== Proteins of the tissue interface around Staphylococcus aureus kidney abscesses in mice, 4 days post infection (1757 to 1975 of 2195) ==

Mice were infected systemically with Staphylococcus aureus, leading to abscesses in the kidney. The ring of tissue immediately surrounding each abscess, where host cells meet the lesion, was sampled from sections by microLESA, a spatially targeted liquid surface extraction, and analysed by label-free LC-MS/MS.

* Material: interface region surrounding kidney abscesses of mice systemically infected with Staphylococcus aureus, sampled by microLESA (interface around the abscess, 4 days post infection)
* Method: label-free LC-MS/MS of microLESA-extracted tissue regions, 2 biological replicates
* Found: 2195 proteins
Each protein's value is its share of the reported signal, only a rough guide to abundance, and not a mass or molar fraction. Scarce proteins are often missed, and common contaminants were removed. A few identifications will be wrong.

* Mrrf (Ribosome-recycling factor, mitochondrial) [Q9D6S7]	15 ppm
* Ada (Adenosine deaminase) [P03958]	15 ppm
* Spcs1 (Signal peptidase complex subunit 1) [Q9D958]	15 ppm
* Arhgap30 (Rho GTPase-activating protein 30) [Q640N3]	15 ppm
* Nmt1 (Glycylpeptide N-tetradecanoyltransferase 1) [O70310]	15 ppm
* Mcm4 (DNA replication licensing factor MCM4) [P49717]	15 ppm
* Tsn (Translin) [Q62348]	15 ppm
* Gpd1l (Glycerol-3-phosphate dehydrogenase 1-like protein) [Q3ULJ0]	15 ppm
* Stk10 (Serine/threonine-protein kinase 10) [O55098]	15 ppm
* Acsf3 (Malonate--CoA ligase ACSF3, mitochondrial) [Q3URE1]	14 ppm
* Pdlim2 (PDZ and LIM domain protein 2) [Q8R1G6]	14 ppm
* Ndufb5 (NADH dehydrogenase [ubiquinone] 1 beta subcomplex subunit 5, mitochondrial) [Q9CQH3]	14 ppm
* Cgn (Cingulin) [P59242]	14 ppm
* Scfd1 (Sec1 family domain-containing protein 1) [Q8BRF7]	14 ppm
* Aldh3b1 (Aldehyde dehydrogenase family 3 member B1) [Q80VQ0]	14 ppm
* Napa (Alpha-soluble NSF attachment protein) [Q9DB05]	14 ppm
* Pde4dip (Myomegalin) [Q80YT7]	14 ppm
* Jpt1 (Jupiter microtubule associated homolog 1) [P97825]	14 ppm
* Mbd2 (Methyl-CpG-binding domain protein 2) [Q9Z2E1]	14 ppm
* Aspscr1 (Tether containing UBX domain for GLUT4) [Q8VBT9]	14 ppm
* Ppp2ca/Ppp2cb (Serine/threonine-protein phosphatase 2A catalytic subunit alpha isoform) [P63330]	14 ppm
* Cpt1a (Carnitine O-palmitoyltransferase 1, liver isoform) [P97742]	14 ppm
* Itga6 (Integrin alpha-6) [Q61739]	14 ppm
* Erap1 (Endoplasmic reticulum aminopeptidase 1) [Q9EQH2]	14 ppm
* Cacybp (Calcyclin-binding protein) [Q9CXW3]	14 ppm
* Nifk (MKI67 FHA domain-interacting nucleolar phosphoprotein) [Q91VE6]	14 ppm
* Appl1 (DCC-interacting protein 13-alpha) [Q8K3H0]	14 ppm
* Slc25a10 (Mitochondrial dicarboxylate carrier) [Q9QZD8]	14 ppm
* Iars2 (Isoleucine--tRNA ligase, mitochondrial) [Q8BIJ6]	14 ppm
* Wars1 (Tryptophan--tRNA ligase, cytoplasmic) [P32921]	14 ppm
* Psip1 (PC4 and SFRS1-interacting protein) [Q99JF8]	14 ppm
* Top2a (DNA topoisomerase 2-alpha) [Q01320]	14 ppm
* Ptpn23 (Tyrosine-protein phosphatase non-receptor type 23) [Q6PB44]	14 ppm
* Dcxr (L-xylulose reductase) [Q91X52]	14 ppm
* Galk1 (Galactokinase) [Q9R0N0]	14 ppm
* Hnrnph3 (Heterogeneous nuclear ribonucleoprotein H3) [D3Z3N4]	14 ppm
* Hpcal1 (Hippocalcin-like protein 1) [P62748]	13 ppm
* Pmm2 (Phosphomannomutase 2) [Q9Z2M7]	13 ppm
* Ndufa5 (NADH dehydrogenase [ubiquinone] 1 alpha subcomplex subunit 5) [Q9CPP6]	13 ppm
* B4galnt1 (Beta-1,4 N-acetylgalactosaminyltransferase 1) [Q09200]	13 ppm
* Stfa1 (Stefin-1) [P35175]	13 ppm
* Parp1 (Poly [ADP-ribose] polymerase 1) [P11103]	13 ppm
* Pck2 (Phosphoenolpyruvate carboxykinase [GTP], mitochondrial) [Q8BH04]	13 ppm
* Uap1l1 (UDP-N-acetylhexosamine pyrophosphorylase-like protein 1) [Q3TW96]	13 ppm
* Ndufa6 (NADH dehydrogenase [ubiquinone] 1 alpha subcomplex subunit 6) [Q9CQZ5]	13 ppm
* Luc7l3 (Luc7-like protein 3) [Q5SUF2]	13 ppm
* Dpf2 (Zinc finger protein ubi-d4) [Q61103]	13 ppm
* Iah1 (Isoamyl acetate-hydrolyzing esterase 1 homolog) [Q9DB29]	13 ppm
* Usp9x (Ubiquitin carboxyl-terminal hydrolase 9X) [P70398]	13 ppm
* Nck1 (SH2/SH3 adapter protein Nck1) [Q99M51]	13 ppm
* Ola1 (Obg-like ATPase 1) [Q9CZ30]	13 ppm
* Acox2 (Peroxisomal acyl-coenzyme A oxidase 2) [Q9QXD1]	13 ppm
* Stt3a (Dolichyl-diphosphooligosaccharide--protein glycosyltransferase subunit STT3A) [P46978]	13 ppm
* Trim25 (E3 ubiquitin/ISG15 ligase TRIM25) [Q61510]	13 ppm
* Dusp3 (Dual specificity protein phosphatase 3) [Q9D7X3]	13 ppm
* Aspa (Aspartoacylase) [Q8R3P0]	13 ppm
* Rock2 (Rho-associated protein kinase 2) [P70336]	13 ppm
* Gns (N-acetylglucosamine-6-sulfatase) [Q8BFR4]	13 ppm
* Ccdc12 (Coiled-coil domain-containing protein 12) [Q8R344]	13 ppm
* Npl (N-acetylneuraminate lyase) [Q9DCJ9]	13 ppm
* Timm50 (Mitochondrial import inner membrane translocase subunit TIM50) [Q9D880]	13 ppm
* Nt5c3a (Cytosolic 5'-nucleotidase 3A) [Q9D020]	13 ppm
* Ehbp1l1 (EH domain-binding protein 1-like protein 1) [Q99MS7]	13 ppm
* Rangap1 (Ran GTPase-activating protein 1) [P46061]	13 ppm
* Mapkapk2 (MAP kinase-activated protein kinase 2) [P49138]	13 ppm
* Aif1l (Allograft inflammatory factor 1-like) [Q9EQX4]	13 ppm
* Ifitm3 (Interferon-induced transmembrane protein 3) [Q9CQW9]	13 ppm
* Ogfr (Opioid growth factor receptor) [Q99PG2]	13 ppm
* Pdhx (Pyruvate dehydrogenase protein X component, mitochondrial) [Q8BKZ9]	13 ppm
* Cdkn1b (Cyclin-dependent kinase inhibitor 1B) [P46414]	13 ppm
* Sh3gl1 (Endophilin-A2) [Q62419]	13 ppm
* U2surp (U2 snRNP-associated SURP motif-containing protein) [Q6NV83]	13 ppm
* Cnpy4 (Protein canopy homolog 4) [Q8BQ47]	13 ppm
* Pfdn1 (Prefoldin subunit 1) [Q9CWM4]	13 ppm
* Zpr1 (Zinc finger protein ZPR1) [Q62384]	12 ppm
* Inpp1 (Inositol polyphosphate 1-phosphatase) [P49442]	12 ppm
* Arpp19 (cAMP-regulated phosphoprotein 19) [P56212]	12 ppm
* Acad10 (Acyl-CoA dehydrogenase family member 10) [Q8K370]	12 ppm
* Golga3 (Golgin subfamily A member 3) [P55937]	12 ppm
* Fcer1g (High affinity immunoglobulin epsilon receptor subunit gamma) [P20491]	12 ppm
* Arrb2 (Beta-arrestin-2) [Q91YI4]	12 ppm
* Rab21 (Ras-related protein Rab-21) [P35282]	12 ppm
* Ptgr1 (Prostaglandin reductase 1) [Q91YR9]	12 ppm
* Ptges3 (Prostaglandin E synthase 3) [Q9R0Q7]	12 ppm
* Thbs1 (Thrombospondin-1) [P35441]	12 ppm
* Fis1 (Mitochondrial fission 1 protein) [Q9CQ92]	12 ppm
* Cpne1 (Copine-1) [Q8C166]	12 ppm
* Cdh13 (Cadherin-13) [Q9WTR5]	12 ppm
* Carhsp1 (Calcium-regulated heat stable protein 1) [Q9CR86]	12 ppm
* Naprt (Nicotinate phosphoribosyltransferase) [Q8CC86]	12 ppm
* Sec63 (Translocation protein SEC63 homolog) [Q8VHE0]	12 ppm
* Glyctk (Glycerate kinase) [Q8QZY2]	12 ppm
* Dpp7 (Dipeptidyl peptidase 2) [Q9ET22]	12 ppm
* Abr (Active breakpoint cluster region-related protein) [Q5SSL4]	12 ppm
* Oxr1 (Oxidation resistance protein 1) [Q4KMM3]	12 ppm
* Psmd1 (26S proteasome non-ATPase regulatory subunit 1) [Q3TXS7]	12 ppm
* Atp6v0d1 (V-type proton ATPase subunit d 1) [P51863]	12 ppm
* Specc1 (Cytospin-B) [Q5SXY1]	12 ppm
* Man2a1 (Alpha-mannosidase 2) [P27046]	12 ppm
* Arhgef7 (Rho guanine nucleotide exchange factor 7) [Q9ES28]	12 ppm
* Ubr4 (E3 ubiquitin-protein ligase UBR4) [A2AN08]	12 ppm
* Pdlim7 (PDZ and LIM domain protein 7) [Q3TJD7]	12 ppm
* Agrn (Agrin) [A2ASQ1]	12 ppm
* Hsd17b12 (Very-long-chain 3-oxoacyl-CoA reductase) [O70503]	12 ppm
* Prpf31 (U4/U6 small nuclear ribonucleoprotein Prp31) [Q8CCF0]	12 ppm
* Psme3ip1 (PSME3-interacting protein) [Q91WE2]	12 ppm
* Pde2a (cGMP-dependent 3',5'-cyclic phosphodiesterase) [Q922S4]	12 ppm
* Dnaja2 (DnaJ homolog subfamily A member 2) [Q9QYJ0]	12 ppm
* Eif3f (Eukaryotic translation initiation factor 3 subunit F) [Q9DCH4]	12 ppm
* Pgrmc2 (Membrane-associated progesterone receptor component 2) [Q80UU9]	12 ppm
* Epb41l1 (Band 4.1-like protein 1) [Q9Z2H5]	12 ppm
* Prpsap1 (Phosphoribosyl pyrophosphate synthase-associated protein 1) [Q9D0M1]	12 ppm
* Ube2k (Ubiquitin-conjugating enzyme E2 K) [P61087]	12 ppm
* Myo1g (Unconventional myosin-Ig) [Q5SUA5]	12 ppm
* Atxn10 (Ataxin-10) [P28658]	11 ppm
* Kpna6 (Importin subunit alpha-7) [O35345]	11 ppm
* Echdc2 (Enoyl-CoA hydratase domain-containing protein 2, mitochondrial) [Q3TLP5]	11 ppm
* Crot (Peroxisomal carnitine O-octanoyltransferase) [Q9DC50]	11 ppm
* Anp32e (Acidic leucine-rich nuclear phosphoprotein 32 family member E) [P97822]	11 ppm
* Rab5a (Ras-related protein Rab-5A) [Q9CQD1]	11 ppm
* Gak (Cyclin-G-associated kinase) [Q99KY4]	11 ppm
* Mcm5 (DNA replication licensing factor MCM5) [P49718]	11 ppm
* adhE (Aldehyde-alcohol dehydrogenase) [A0A0H2XG10] from Staphylococcus aureus	11 ppm
* Dnmt1 (DNA (cytosine-5)-methyltransferase 1) [P13864]	11 ppm
* Tmco1 (Calcium load-activated calcium channel) [Q921L3]	11 ppm
* Gnl3 (Guanine nucleotide-binding protein-like 3) [Q8CI11]	11 ppm
* Prcc (Papillary Renal Cell carcinoma (Translocation-associated)) [Q9EQC8]	11 ppm
* Golim4 (Golgi integral membrane protein 4) [Q8BXA1]	11 ppm
* Nfkb2 (Nuclear factor NF-kappa-B p100 subunit) [Q9WTK5]	11 ppm
* Gatd1 (Glutamine amidotransferase-like class 1 domain-containing protein 1) [Q8BFQ8]	11 ppm
* Tpp1 (Tripeptidyl-peptidase 1) [O89023]	11 ppm
* Gstt1 (Glutathione S-transferase theta-1) [Q64471]	11 ppm
* Irgm2 (Immunity-related GTPase family M protein 2) [A0A140LIF8]	11 ppm
* Ampd2 (AMP deaminase 2) [Q9DBT5]	11 ppm
* Mdc1 (Mediator of DNA damage checkpoint protein 1) [Q5PSV9]	11 ppm
* Ttc38 (Tetratricopeptide repeat protein 38) [A3KMP2]	11 ppm
* Acp1 (Low molecular weight phosphotyrosine protein phosphatase) [Q9D358]	11 ppm
* Pura (Transcriptional activator protein Pur-alpha) [P42669]	11 ppm
* Crat (Carnitine O-acetyltransferase) [P47934]	11 ppm
* Nsun2 (RNA cytosine C(5)-methyltransferase NSUN2) [Q1HFZ0]	11 ppm
* Acod1 (Cis-aconitate decarboxylase) [P54987]	11 ppm
* Nos2 (Nitric oxide synthase, inducible) [P29477]	11 ppm
* Ctsb (Cathepsin B) [P10605]	11 ppm
* Psmd5 (26S proteasome non-ATPase regulatory subunit 5) [Q8BJY1]	11 ppm
* Cggbp1 (CGG triplet repeat-binding protein 1) [Q8BHG9]	11 ppm
* Gmip (GEM-interacting protein) [Q6PGG2]	11 ppm
* Il16 (Pro-interleukin-16) [O54824]	11 ppm
* Luzp1 (Leucine zipper protein 1) [Q8R4U7]	11 ppm
* Colgalt1 (Procollagen galactosyltransferase 1) [Q8K297]	11 ppm
* Parp9 (Protein mono-ADP-ribosyltransferase PARP9) [Q8CAS9]	11 ppm
* Lyn (Tyrosine-protein kinase Lyn) [P25911]	11 ppm
* Pgp (Glycerol-3-phosphate phosphatase) [Q8CHP8]	11 ppm
* Rbm10 (RNA-binding protein 10) [Q99KG3]	11 ppm
* Plod3 (Multifunctional procollagen lysine hydroxylase and glycosyltransferase LH3) [Q9R0E1]	10 ppm
* Aldh16a1 (Aldehyde dehydrogenase family 16 member A1) [Q571I9]	10 ppm
* Glb1 (Beta-galactosidase) [P23780]	10 ppm
* Irak3 (Interleukin-1 receptor-associated kinase 3) [Q8K4B2]	10 ppm
* Qsox1 (Sulfhydryl oxidase 1) [Q8BND5]	10 ppm
* Pafah1b2 (Platelet-activating factor acetylhydrolase IB subunit alpha2) [Q61206]	10 ppm
* Enah (Protein enabled homolog) [Q03173]	10 ppm
* Stk26/Stk25 (Serine/threonine-protein kinase 26) [Q99JT2]	10 ppm
* Nceh1 (Neutral cholesterol ester hydrolase 1) [Q8BLF1]	10 ppm
* Sh3glb1 (Endophilin-B1) [Q9JK48]	10 ppm
* Vrk1 (Serine/threonine-protein kinase VRK1) [Q80X41]	10 ppm
* Smtn (Smoothelin) [Q921U8]	10 ppm
* Rabgap1 (Rab GTPase-activating protein 1) [A2AWA9]	10 ppm
* Arap1 (Arf-GAP with Rho-GAP domain, ANK repeat and PH domain-containing protein 1) [Q4LDD4]	10 ppm
* Ndufa10 (NADH dehydrogenase [ubiquinone] 1 alpha subcomplex subunit 10, mitochondrial) [Q99LC3]	10 ppm
* Hdgfl2 (Hepatoma-derived growth factor-related protein 2) [Q3UMU9]	10 ppm
* Pdxdc1 (Pyridoxal-dependent decarboxylase domain-containing protein 1) [Q99K01]	10 ppm
* Pabpn1 (Polyadenylate-binding protein 2) [Q8CCS6]	10 ppm
* Scamp1 (Secretory carrier-associated membrane protein 1) [Q8K021]	10 ppm
* Hoga1 (4-hydroxy-2-oxoglutarate aldolase, mitochondrial) [Q9DCU9]	10 ppm
* Atxn2l (Ataxin-2-like protein) [Q7TQH0]	10 ppm
* Gusb (Beta-glucuronidase) [P12265]	10 ppm
* Phldb1 (Pleckstrin homology-like domain family B member 1) [Q6PDH0]	10 ppm
* Brcc3 (Lys-63-specific deubiquitinase BRCC36) [P46737]	10 ppm
* Auh (Methylglutaconyl-CoA hydratase, mitochondrial) [Q9JLZ3]	9.9 ppm
* Cbx5 (Chromobox protein homolog 5) [Q61686]	9.9 ppm
* Fpr2 (Formyl peptide receptor 2) [O88536]	9.8 ppm
* Ylpm1 (YLP motif-containing protein 1) [D3YWX2]	9.8 ppm
* Arfgap2 (ADP-ribosylation factor GTPase-activating protein 2) [Q99K28]	9.7 ppm
* Wbp11 (WW domain-binding protein 11) [Q923D5]	9.7 ppm
* Lbh (Protein LBH) [Q9CX60]	9.7 ppm
* Ap2a1 (AP-2 complex subunit alpha-1) [P17426]	9.6 ppm
* Cobll1 (Cordon-bleu protein-like 1) [Q3UMF0]	9.6 ppm
* Eif4a2 (Eukaryotic initiation factor 4A-II) [P10630]	9.6 ppm
* Rpl37a (Large ribosomal subunit protein eL43) [P61514]	9.6 ppm
* Arfgap3 (ADP-ribosylation factor GTPase-activating protein 3) [Q9D8S3]	9.6 ppm
* Itsn1 (Intersectin-1) [Q9Z0R4]	9.6 ppm
* Inpp5d (Phosphatidylinositol 3,4,5-trisphosphate 5-phosphatase 1) [Q9ES52]	9.6 ppm
* Rnf113a2 (Ring finger protein 113A2) [Q14B01]	9.6 ppm
* Larp4 (La-related protein 4) [Q8BWW4]	9.5 ppm
* Csta2 (2010005H15Rik protein) [Q9D8D6]	9.5 ppm
* Crkl (Crk-like protein) [P47941]	9.5 ppm
* Me1 (NADP-dependent malic enzyme) [P06801]	9.5 ppm
* Ccdc88b (Coiled-coil domain-containing protein 88B) [Q4QRL3]	9.5 ppm
* Clasp2 (CLIP-associating protein 2) [Q8BRT1]	9.4 ppm
* Gfus (GDP-L-fucose synthase) [P23591]	9.4 ppm
* Gapvd1 (GTPase-activating protein and VPS9 domain-containing protein 1) [Q6PAR5]	9.4 ppm
* Evi2b (Protein EVI2B) [Q8VD58]	9.4 ppm
* Nqo2 (Ribosyldihydronicotinamide dehydrogenase [quinone]) [Q9JI75]	9.4 ppm
* Pgrmc1 (Membrane-associated progesterone receptor component 1) [O55022]	9.3 ppm
* Mtrex (Exosome RNA helicase MTR4) [Q9CZU3]	9.3 ppm
* Znf598 (E3 ubiquitin-protein ligase ZNF598) [Q80YR4]	9.3 ppm
* Snap47 (Synaptosomal-associated protein 47) [Q8R570]	9.3 ppm
* Pla2g7 (Platelet-activating factor acetylhydrolase) [Q60963]	9.2 ppm
* Mindy1 (Ubiquitin carboxyl-terminal hydrolase MINDY-1) [Q76LS9]	9.2 ppm
* Mtap (S-methyl-5'-thioadenosine phosphorylase) [Q9CQ65]	9.2 ppm
* Rab32 (Ras-related protein Rab-32) [Q9CZE3]	9.2 ppm
* Serpinb6b (NK13) [O08804]	9.2 ppm
* Mark2 (Serine/threonine-protein kinase MARK2) [Q05512]	9.2 ppm
* Polr2b (DNA-directed RNA polymerase II subunit RPB2) [Q8CFI7]	9.2 ppm
* Irak4 (Interleukin-1 receptor-associated kinase 4) [Q8R4K2]	9.2 ppm
* Lig1 (DNA ligase 1) [P37913]	9.1 ppm
* Relch (RAB11-binding protein RELCH) [Q148V7]	9.1 ppm
* Plekha7 (Pleckstrin homology domain-containing family A member 7) [Q3UIL6]	9.1 ppm
* Nelfe (Negative elongation factor E) [P19426]	9.1 ppm
* Slc35a3 (Solute carrier family 35 (UDP-N-acetylglucosamine (UDP-GlcNAc) transporter), member 3) [E9Q3V2]	9.1 ppm